**Chlorocebus sabaeus Small ribosomal subunit protein eS17 (A0A0D9SDL6)**

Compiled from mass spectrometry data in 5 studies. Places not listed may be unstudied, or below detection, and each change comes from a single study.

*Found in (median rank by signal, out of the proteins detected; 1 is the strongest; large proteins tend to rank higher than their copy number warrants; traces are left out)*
• Vero E6 cells | #80 of 5100 (2 studies, 65 to 95)
• Vero E6 cells (Chlorocebus sabaeus with Severe acute respiratory syndrome coronavirus 2) | #100 of 4300 (4 studies, 67 to 810)
• COS-7 cells | #200 of 7900 (1 study)